**SHM3 (Serine hydroxymethyltransferase 3, chloroplastic) in Arabidopsis thaliana**

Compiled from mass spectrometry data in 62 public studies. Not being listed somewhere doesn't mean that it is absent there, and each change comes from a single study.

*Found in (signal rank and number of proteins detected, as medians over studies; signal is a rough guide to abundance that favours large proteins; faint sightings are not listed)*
- cultured cells [#400 of 3500 (3 studies, 340 to 560)]
- cell suspension culture [#480 of 4800 (1 study)]
- leaf epidermis [#500 of 3700 (1 study)]
- leaf epidermis (Arabidopsis thaliana with Fusarium graminearum) [#590 of 3600 (1 study)]
- whole plant [#740 of 4600 (5 studies, 500 to 1700)]
- root [#1000 of 5700 (6 studies, 280 to 1600)]
- seedling [#910 of 3900 (20 studies, middle half 700 to 1100)]
- leaf [#860 of 2600 (13 studies, middle half 610 to 980)]
- mature pollen [#1100 of 3700 (1 study)]
- shoot [#1200 of 4400 (5 studies, 1000 to 1600)]
- seed [#1200 of 4600 (2 studies, 700 to 1700)]
- rosette [#1000 of 3100 (4 studies, 620 to 1300)]
- seedling (Arabidopsis thaliana with Actinacidiphila bryophytorum) [#980 of 2400 (1 study)]
- embryo [#880 of 1900 (1 study)]
- seedling (Arabidopsis thaliana with Actinacidiphila cocklensis) [#1100 of 2400 (1 study)]

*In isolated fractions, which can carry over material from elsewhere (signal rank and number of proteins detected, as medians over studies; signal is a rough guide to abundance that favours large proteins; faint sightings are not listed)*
- cell suspension culture, soluble fraction [#260 of 6000 (1 study)]
- leaf, chloroplasts [#250 of 1400 (1 study)]
- cotyledon, soluble fraction [#340 of 1800 (1 study)]
- cultured cells, clathrin-coated vesicles [#690 of 3400 (1 study)]
- hypocotyl, cytosol [#710 of 2900 (1 study)]

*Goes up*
- imbibed (48 h) vs after-ripened seeds, monosomal fraction, in seeds of Arabidopsis thaliana accession Col-0: 4.2x (n=3)
- imbibed (48 h) vs after-ripened seeds, monosomal fraction, in seeds of Arabidopsis thaliana accession Cvi-0: 2.2x (n=3)
- gun1-101 clpc1 double mutant (20 days) vs wild type (11 days), in seedlings of Arabidopsis thaliana Col-0: 1.7x (n=3)

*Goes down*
- 72 h vs 48 h after imbibition, in seeds of Arabidopsis thaliana Col-0: 1.9x (n=3)
- carbon starvation vs control with carbon, in atg5 knockout, in Arabidopsis thaliana plants: 1.6x (n=4)
- nitrogen starvation vs control with nitrogen, in atg5 knockout, in Arabidopsis thaliana plants: 1.7x (n=4)
- carbon starvation vs control with carbon, in atg7 knockout, in Arabidopsis thaliana plants: 1.5x (n=4)
- nitrogen starvation vs control with nitrogen, in atg7 knockout, in Arabidopsis thaliana plants: 1.8x (n=4)
- nitrogen starvation vs control with nitrogen, in atg8 nine-gene mutant, in Arabidopsis thaliana plants: 1.7x (n=4)